# At1g74010 – strictosidine synthase, Arabidopsis thaliana

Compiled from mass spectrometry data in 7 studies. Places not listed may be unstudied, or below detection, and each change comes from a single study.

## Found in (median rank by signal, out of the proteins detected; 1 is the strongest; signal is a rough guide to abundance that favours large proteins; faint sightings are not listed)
  leaf trichomes; no. 320 of 940 (1 study)
  root; no. 2400 of 7600 (3 studies, 2300 to 2500)
  cell suspension culture; no. 3000 of 4800 (1 study)

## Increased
  seedlings of Arabidopsis thaliana Col-0 | 150 mM NaCl for 2 days vs untreated, in Col-0 | 2.2x (n=3)
  Arabidopsis thaliana cell suspension cultures | light-grown vs dark-grown | 4.1x (n=4)
  Arabidopsis thaliana plants | nitrogen starvation vs control with nitrogen, in atg5 knockout | quantified only in atg5 N starvation (n=4)
  Arabidopsis thaliana plants | nitrogen starvation vs control with nitrogen, in atg7 knockout | quantified only in atg7 N starvation (n=4)
  Arabidopsis thaliana plants | nitrogen starvation vs control with nitrogen, in atg8 nine-gene mutant | quantified only in atg8 N starvation (n=4)

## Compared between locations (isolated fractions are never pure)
  Arabidopsis thaliana | purified trichomes vs trichome-depleted leaf | quantified only in Purified trichomes (n=4)